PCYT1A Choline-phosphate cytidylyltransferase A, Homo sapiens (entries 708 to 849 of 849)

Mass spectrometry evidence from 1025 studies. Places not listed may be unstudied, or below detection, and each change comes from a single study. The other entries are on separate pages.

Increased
DOT1L inhibitor plus EZH2 inhibitor vs DMSO — human SU-DHL-6 diffuse large B cell lymphoma cells — 2.2-fold (n=4)
SW620 vs SW480 cells — human SW620 colorectal adenocarcinoma cells vs human SW480 colorectal adenocarcinoma cells — 1.5-fold (n=3)
2-bromopalmitate vs DMSO vehicle — PMA-differentiated human THP-1 macrophages stimulated with LPS and IFNγ for 3 h — 1.9-fold (n=3)
PMA-differentiated M0 macrophages vs undifferentiated THP-1 monocytes — PMA-differentiated human THP-1 macrophages vs human THP-1 cells — 1.8-fold (n=3)
Nutlin-3a (24 h) vs DMSO, in parental cells — human U2OS osteosarcoma cells — 1.7-fold (n=10)
Nutlin-3a (24 h) vs DMSO, in RFX7 knock-out cells — human U2OS osteosarcoma cells — 1.6-fold (n=10)
reconditioning with whole blood vs decellularized — tissue-engineered human veins — 1.3-fold (n=15)

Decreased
3D culture vs 2D culture — human C3A hepatocellular carcinoma cells — 2.3-fold (n=3)
day 25 vs day 0 of differentiation — human cerebral organoids derived from stem cells — 1.6-fold (n=4)
day 43 vs day 0 of differentiation — human cerebral organoids derived from stem cells — 1.5-fold (n=4)
day 70 vs day 0 of differentiation — human cerebral organoids derived from stem cells — 1.4-fold (n=4)
day 120 vs day 0 of differentiation — human cerebral organoids derived from stem cells — 1.4-fold (n=4)
Torin vs DMSO — cultured human cells (FamC set) — 1.4-fold (n=4)
120 days of differentiation vs undifferentiated stem cells — human neocortex-derived neuroepithelial stem cell cultures — 1.7-fold (n=2)
5 µM FRB44 vs untreated — patient-derived GNS166 glioma stem cells cultured as adherent neural stem cell cultures — 2-fold (n=4)
5 µM FRB56 vs untreated — patient-derived GNS166 glioma stem cells cultured as adherent neural stem cell cultures — 1.9-fold (n=4)
CSC-enriched spheroids in serum-free 3D culture vs adherent parental cells in serum-containing medium — human HCT116 colorectal cancer cells — 2.5-fold (n=3)
Ngn2-induced neurons (18 days) vs hiPSCs — human hiPSC-derived Ngn2-induced neurons vs human hiPSCs — 1.7-fold (n=2)
day 40 neurons vs undifferentiated iPSCs — human iPSC-derived NGN2-induced glial-free excitatory neurons (igNeurons) differentiated from iPSCs — 6.5-fold (n=3)
iPSC 201B7 vs parental dermal fibroblasts — human induced pluripotent stem cells 201B7 vs human dermal fibroblasts HDF1388 in culture — 3.9-fold (n=3)
chronic BRAF-inhibitor resistant vs parental, both DMSO-treated — human K029A melanoma cells — 1.9-fold (n=3)
ATP6V1E1 knockdown vs non-targeting control — lysosomes isolated by Lyso-IP from human K562 CRISPRi cells (total lysosomal extract) — 1.8-fold (n=3)
lung adenocarcinoma vs squamous cell carcinoma — formalin-fixed paraffin-embedded non-small cell lung cancer tissue — 1.8-fold (n=14)
formalin-fixed paraffin-embedded vs fresh frozen preservation — WHO grade I meningioma tumour tissue from patients — 2.1-fold (n=8)
E14 (1 µM, 18 h) vs DMSO — human MM.1S multiple myeloma cells — 1.5-fold (n=4)
CAF-induced MDSC vs immature dendritic cells — monocyte-derived myeloid cells from healthy human blood donors — 1.5-fold (n=3)
retinoic acid in 10% FBS for 6 days vs undifferentiated — human SH-SY5Y neuroblastoma cells — 1.6-fold (n=3)
chronic vs acute stimulation at day 6 — in vitro stimulated primary human T cells — 1.7-fold (n=3)
chronic vs acute stimulation at day 8 — in vitro stimulated primary human T cells — 2.3-fold (n=3)

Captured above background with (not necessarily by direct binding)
6psHA pull-down vs biotin alone — pull-downs with NeutrAvidin beads from lysates of human bone marrow stromal cells — 3.3-fold (n=5)
METTL3-BirA* (C-terminal) pull-down vs NLS-BirA* — streptavidin BioID pull-downs from human HEK293 T-REx Flp-In cells — 2.4-fold (n=4)
wild-type Sec61b pull-down vs control pull-down — Sec61b pull-downs from human HEK293 cells — 6.2-fold (n=2)
wild-type Sec61b pull-down with ER stress-inducing drug vs control pull-down — Sec61b pull-downs from human HEK293 cells — 8.9-fold (n=2)
BirA*Flag-tLT330 pull-down vs BirA*Flag alone — streptavidin pull-downs from human HEK293 cells — 2.6-fold (n=3)
tLT330-BirA*Flag pull-down vs BirA*Flag alone — streptavidin pull-downs from human HEK293 cells — 3.1-fold (n=3)
anti-CCT3 IP vs mock IgG IP, nuclear fraction — pull-downs from the nuclear fraction of DSP-crosslinked human HEK293-F cells — quantified only in nucleus CCT3 (n=4)
TTP zinc-finger mutant-APEX2 pull-down vs GFP-APEX2 control — streptavidin pull-downs of APEX2-labelled proteins from doxycycline-induced human HEK293T cells expressing APEX2 fusion constructs — 3.3-fold (n=3)
ARNTL pull-down vs IgG, cells in FBS — RIME pull-downs from human LNCaP prostate cancer cells — 2.6-fold (n=4)
ARNTL pull-down vs IgG, cells treated with enzalutamide for 48 h — RIME pull-downs from human LNCaP prostate cancer cells — 3-fold (n=4)
ERα-Flag BAR without doxycycline vs with doxycycline (ERα-Flag silenced) — anti-Flag BAR pull-downs from human MCF7-Tet-Off cells with inducible ERα-Flag — 4.9-fold (n=3)
ERα BAR vs no-primary-antibody control — BAR pull-downs from human MCF7 cells — 2.4-fold (n=3)
DDR1 pY484 phosphopeptide pull-down vs blocked beads — pull-downs from a mixed lysate of human Jurkat, MCF-7, MV4-11 and SK-N-BE2 cells — 2.4-fold (n=14, technical repeats)
IRF9-TurboID vs TurboID-GFP, both with IFN-α2 for 20 min — streptavidin pull-downs of biotinylated proteins from human MRC-5/hTERT lung fibroblasts expressing TurboID fusions — 5.4-fold (n=3)
IRF9-TurboID vs TurboID-GFP, both with IFN-α2 for 120 min — streptavidin pull-downs of biotinylated proteins from human MRC-5/hTERT lung fibroblasts expressing TurboID fusions — 9-fold (n=3)
PPP4R3A-Venus vs Venus alone, V5 control cells, untreated — affinity purifications from human OVCAR5 cells — quantified only in V5 R3A (n=3)

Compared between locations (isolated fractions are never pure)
nucleus vs cytosol, resting cells — Homo sapiens CD4+ T cells — 2-fold lower (n=3)
membrane/organelle fraction vs cytosol, resting cells — Homo sapiens CD4+ T cells — 1.5-fold lower (n=3)
isolated cerebral vessels vs bulk cortical tissue — cortical brain tissue of healthy adult humans — 3.6-fold higher (n=4)
embryonic stem cells vs foreskin fibroblasts — Homo sapiens — 2.9-fold lower (n=3)
fibroblasts vs iPSCs — Homo sapiens — 1.6-fold higher (n=3)
foreskin fibroblasts vs H9 embryonic stem cells — Homo sapiens — 1.6-fold higher (n=3)
foreskin fibroblasts vs HS980 embryonic stem cells — Homo sapiens — 1.4-fold higher (n=3)
nuclear vs cytoplasmic fraction, mock-infected — Homo sapiens foreskin fibroblasts — 7.3-fold lower (n=3)
HCT116 vs HCT15 cells, both with BSA vehicle — Homo sapiens — 1.5-fold lower (n=6)
microsomes vs cell lysate — human HEK293T cells expressing cleavable epitope-tagged REEP5 — 1.6-fold lower (n=3)
microsomes vs cell lysate — human HEK293T cells expressing cleavable epitope-tagged SEC61b — 1.6-fold lower (n=3)
HLE cells vs PH5CH hepatocytes — Homo sapiens — 1.7-fold lower (n=3)
HT-29 cells vs iPSCs — Homo sapiens — 1.8-fold higher (n=3)
Huh-7 Lunet hepatoma cells vs HEK293 cells — Homo sapiens — 3-fold higher (n=4)
HUVECs vs iPSCs — Homo sapiens — 8.7-fold higher (n=3)
MCF-7 vs HEK293 cells — Homo sapiens — 3-fold higher (n=3)
monocytes vs CD8+ T cells — Homo sapiens — 1.8-fold higher (n=4)
nucleus vs whole cell input — human neural stem cells — 1.6-fold lower (n=4)
nucleus vs cytosol — human neural stem cells — 1.6-fold lower (n=4)
hSYN1::dTomato+ neurons vs SOX2::EGFP+ progenitors at day 60 — Homo sapiens — 1.3-fold lower (n=3)
SCC-25 cells vs HSC-6 cells — Homo sapiens — 10-fold higher (n=3)

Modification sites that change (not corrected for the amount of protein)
S233 phosphorylation (P49585): vvDD-IL2 vaccinia virus infection vs mock — human PANC-1 pancreatic carcinoma cells — 1.7-fold lower (n=4)
S233 phosphorylation (P49585): DYRK1B-SFB overexpression (doxycycline, 36 h) vs DYRK1B control line — human RPE1 epithelial cells — 1.7-fold lower (n=2)
S233 phosphorylation (P49585): DYRK1A(WT)-SFB overexpression vs parental — human RPE-1 retinal pigment epithelial cells — 1.7-fold lower (n=4)
S233 phosphorylation (P49585): kinase-dead DYRK1A(K188R)-SFB vs wild-type DYRK1A-SFB overexpression — human RPE-1 retinal pigment epithelial cells — 1.4-fold higher (n=4)
S233 phosphorylation (P49585): LB-100 (4 µM, 12 h) vs untreated — human SW-480 colorectal adenocarcinoma cells — 2.2-fold higher (n=4)
S315 phosphorylation (P49585): HBSS starvation (1 h) vs fed DMEM — human A549 cells — 2.8-fold higher (n=6)
S315 phosphorylation (P49585): orthochromatic stage vs polychromatophilic stage — FACS-sorted erythroid cells from in vitro differentiation of human CD34+ hematopoietic stem and progenitor cells — 1.9-fold higher (n=4)
S315 phosphorylation (P49585): cisplatin for 24 h vs untreated, V5 control cells — human OVCAR5 ovarian cancer cells — 2.2-fold higher (n=4)
S315 phosphorylation (P49585): cisplatin for 24 h vs untreated, V5-CT45 cells — human OVCAR5 ovarian cancer cells — 1.8-fold higher (n=4)
S315 phosphorylation (P49585): USP7 inhibitor (2 h) vs untreated — human retinal pigment epithelial cells — 1.4-fold higher (n=3)
S315 phosphorylation (P49585): 2 µM rosiglitazone vs solvent control — differentiated human SGBS adipocytes at day 12 — 5.2-fold lower (n=4)
S315 phosphorylation (P49585): differentiated adipocytes (solvent) vs preadipocytes — differentiated human SGBS adipocytes at day 12 vs human SGBS preadipocytes — 5.1-fold lower (n=4)
S319 phosphorylation (P49585): 10% serum (10 min) vs untreated — human cardiac myocytes (HCM) in culture — 4.9-fold lower (n=4)
S319 phosphorylation (P49585): orthochromatic stage vs polychromatophilic stage — FACS-sorted erythroid cells from in vitro differentiation of human CD34+ hematopoietic stem and progenitor cells — 1.8-fold higher (n=4)
S319 phosphorylation (P49585): MRTX1257 (72 h) vs DMSO — human NCI-H358 lung cancer cells — 1.4-fold higher (n=4)
S319 phosphorylation (P49585): 10% serum (10 min) vs untreated — human HepG2 cells — 490-fold lower (n=4)
S319 phosphorylation (P49585): cisplatin for 24 h vs untreated, V5 control cells — human OVCAR5 ovarian cancer cells — 2.8-fold higher (n=4)
S319 phosphorylation (P49585): 2 µM rosiglitazone vs solvent control — differentiated human SGBS adipocytes at day 12 — 13-fold lower (n=4)
S319 phosphorylation (P49585): differentiated adipocytes (solvent) vs preadipocytes — differentiated human SGBS adipocytes at day 12 vs human SGBS preadipocytes — 14-fold higher (n=4)
S319 phosphorylation (P49585): MRTX1257 (72 h) vs DMSO — human SW837 colorectal cancer cells — 2.8-fold higher (n=4)
S322 phosphorylation (P49585): cisplatin for 24 h vs untreated, V5 control cells — human OVCAR5 ovarian cancer cells — 11-fold lower (n=4)
S322 phosphorylation (P49585): copanlisib plus subasumstat (24 h) vs vehicle control (24 h) — human pancreatic ductal adenocarcinoma cells — 1.7-fold lower (n=3)
S322 phosphorylation (P49585): 2 µM rosiglitazone vs solvent control — differentiated human SGBS adipocytes at day 12 — 7.8-fold lower (n=4)
S322 phosphorylation (P49585): differentiated adipocytes (solvent) vs preadipocytes — differentiated human SGBS adipocytes at day 12 vs human SGBS preadipocytes — 13-fold higher (n=4)
S323 phosphorylation (P49585): MRTX1257 (72 h) vs DMSO — human NCI-H358 lung cancer cells — 1.5-fold higher (n=4)
S323 phosphorylation (P49585): 10% serum (10 min) vs untreated — human HepG2 cells — 440-fold lower (n=4)
S323 phosphorylation (P49585): activation for 6 h vs unstimulated — human Jurkat T cells — 2.1-fold lower (n=3)
S323 phosphorylation (P49585): activation for 18 h vs unstimulated — human Jurkat T cells — 1.9-fold higher (n=3)
S323 phosphorylation (P49585): MRTX1257 (24 h) vs DMSO — human MIA PaCa-2 pancreatic cancer cells — 1.7-fold higher (n=4)
S323 phosphorylation (P49585): 10 µM KBU2046 (4 h) vs vehicle — human PC3 prostate cancer cells — 1.4-fold lower (n=3)
S323 phosphorylation (P49585): okadaic acid vs untreated — human retinal pigment epithelial cells — 1.5-fold lower (n=3)
S323 phosphorylation (P49585): 2 µM rosiglitazone vs solvent control — differentiated human SGBS adipocytes at day 12 — 16-fold lower (n=4)
S323 phosphorylation (P49585): differentiated adipocytes (solvent) vs preadipocytes — differentiated human SGBS adipocytes at day 12 vs human SGBS preadipocytes — 14-fold higher (n=4)
S323 phosphorylation (P49585): 1 day vs 0 min of differentiation — human pluripotent stem cells differentiating into cerebral organoids — 1.6-fold lower (n=4)
S323 phosphorylation (P49585): 4 days vs 0 min of differentiation — human pluripotent stem cells differentiating into cerebral organoids — 1.5-fold lower (n=4)
S329 phosphorylation (P49585): z-VAD-FMK added to carfilzomib vs carfilzomib alone — human MM.1S multiple myeloma cells — 1.8-fold lower (n=3)
S329 phosphorylation (P49585): cisplatin for 24 h vs untreated, V5-CT45 cells — human OVCAR5 ovarian cancer cells — 2.2-fold higher (n=4)
S329 phosphorylation (P49585): vvDD-IL2 vaccinia virus infection vs mock — human PANC-1 pancreatic carcinoma cells — 1.6-fold lower (n=4)
S329 phosphorylation (P49585): okadaic acid vs untreated — human retinal pigment epithelial cells — 1.3-fold lower (n=3)
S329 phosphorylation (P49585): DYRK1A(WT)-SFB overexpression vs parental — human RPE-1 retinal pigment epithelial cells — 1.5-fold higher (n=4)
S329 phosphorylation (P49585): kinase-dead DYRK1A(K188R)-SFB vs wild-type DYRK1A-SFB overexpression — human RPE-1 retinal pigment epithelial cells — 1.7-fold lower (n=4)
S329 phosphorylation (P49585): MRTX1257 (24 h) vs DMSO — human SW837 colorectal cancer cells — 1.4-fold higher (n=4)
S329 phosphorylation (P49585): MRTX1257 (72 h) vs DMSO — human SW837 colorectal cancer cells — 2.3-fold higher (n=4)
S329 and/or S331 phosphorylation (P49585): doxycycline-induced KRAS G12D vs vehicle — human iPSC-derived alveolar epithelial type 2 cells carrying doxycycline-inducible KRAS G12D — 1.8-fold lower (n=4)
S329 and/or S331 phosphorylation (P49585): 2 µM rosiglitazone vs solvent control — differentiated human SGBS adipocytes at day 12 — 1.8-fold higher (n=4)
S331 phosphorylation (P49585): HBSS starvation (1 h) vs fed DMEM — human A549 cells — 1.8-fold higher (n=6)
S331 phosphorylation (P49585): MRTX1257 (24 h) vs DMSO — human MIA PaCa-2 pancreatic cancer cells — 1.5-fold higher (n=4)
S331 phosphorylation (P49585): brigatinib (2.5 µM, 1 h) vs untreated — human OVCAR-8 ovarian cancer cells — 1.8-fold higher (n=3)
S331 phosphorylation (P49585): USP7 inhibitor (4 h) vs untreated — human retinal pigment epithelial cells — 1.4-fold lower (n=2)
S331 phosphorylation (P49585): DYRK1B-SFB overexpression (doxycycline, 36 h) vs DYRK1B control line — human RPE1 epithelial cells — 1.9-fold higher (n=2)
S331 phosphorylation (P49585): MRTX1257 (72 h) vs DMSO — human SW837 colorectal cancer cells — 1.4-fold higher (n=4)
S343 phosphorylation (P49585): 10% serum (10 min) vs untreated — human DLD-1 cells — 1.7-fold lower (n=4)
S343 phosphorylation (P49585): activation for 6 h vs unstimulated — human Jurkat T cells — 1.6-fold lower (n=3)
S343 phosphorylation (P49585): cisplatin for 24 h vs untreated, V5 control cells — human OVCAR5 ovarian cancer cells — 2.4-fold higher (n=4)
S343 phosphorylation (P49585): cisplatin for 24 h vs untreated, V5-CT45 cells — human OVCAR5 ovarian cancer cells — 3.7-fold higher (n=4)
S343 and/or S347 phosphorylation (P49585): cardiac progenitor cell EVs (30 min) vs PBS — human HMEC-1 microvascular endothelial cells — 1.7-fold lower (n=3)
S347 phosphorylation (P49585): CT45 siRNA vs control siRNA, carboplatin — human 59M ovarian cancer cells — 1.8-fold higher (n=4)
S347 phosphorylation (P49585): 10% serum (10 min) vs untreated — human DLD-1 cells — 1.7-fold lower (n=4)
S347 phosphorylation (P49585): osimertinib-resistant AZR3 vs sensitive parental, both treated with 50 nM osimertinib for 1 h — human H1975 lung adenocarcinoma cells — 2.1-fold lower (n=3)
S347 phosphorylation (P49585): osimertinib-resistant AZR4 vs sensitive parental, both treated with 50 nM osimertinib for 1 h — human H1975 lung adenocarcinoma cells — 1.8-fold lower (n=3)
S347 phosphorylation (P49585): activation for 6 h vs unstimulated — human Jurkat T cells — 1.9-fold lower (n=3)
S347 phosphorylation (P49585): cisplatin for 24 h vs untreated, V5 control cells — human OVCAR5 ovarian cancer cells — 2.9-fold higher (n=4)
S347 phosphorylation (P49585): cisplatin for 24 h vs untreated, V5-CT45 cells — human OVCAR5 ovarian cancer cells — 5.6-fold higher (n=4)
S347 phosphorylation (P49585): DYRK1B-SFB overexpression (doxycycline, 36 h) vs DYRK1B control line — human RPE1 epithelial cells — 1.3-fold lower (n=2)
S347 phosphorylation (P49585): SCF (8 min) vs untreated — human skin-derived mast cells cultured from skin — 1.9-fold higher (n=3)
S347 phosphorylation (P49585): SCF (8 min) vs untreated — human skin-derived mast cells cultured from foreskin tissue — 1.9-fold higher (n=3)
S347 phosphorylation (P49585): MRTX1257 (24 h) vs DMSO — human SW837 colorectal cancer cells — 2-fold higher (n=4)
S347 phosphorylation (P49585): MRTX1257 (72 h) vs DMSO — human SW837 colorectal cancer cells — 3.4-fold higher (n=4)
S362 phosphorylation (P49585): okadaic acid vs untreated — human retinal pigment epithelial cells — 1.5-fold lower (n=3)
S362 phosphorylation (P49585): kinase-dead DYRK1A(K188R)-SFB vs wild-type DYRK1A-SFB overexpression — human RPE-1 retinal pigment epithelial cells — 1.4-fold lower (n=4)
T325 phosphorylation (P49585): DYRK1A(WT)-SFB overexpression vs parental — human RPE-1 retinal pigment epithelial cells — 1.7-fold higher (n=4)
T325 phosphorylation (P49585): kinase-dead DYRK1A(K188R)-SFB vs wild-type DYRK1A-SFB overexpression — human RPE-1 retinal pigment epithelial cells — 1.4-fold lower (n=4)
T342 phosphorylation (P49585): MRTX1257 (24 h) vs DMSO — human NCI-H358 lung cancer cells — 1.6-fold higher (n=4)
T342 phosphorylation (P49585): USP7 inhibitor (4 h) vs untreated — human retinal pigment epithelial cells — 1.4-fold lower (n=2)
T342 phosphorylation (P49585): MRTX1257 (24 h) vs DMSO — human SW837 colorectal cancer cells — 1.4-fold higher (n=4)
T342 phosphorylation (P49585): MRTX1257 (72 h) vs DMSO — human SW837 colorectal cancer cells — 1.3-fold higher (n=4)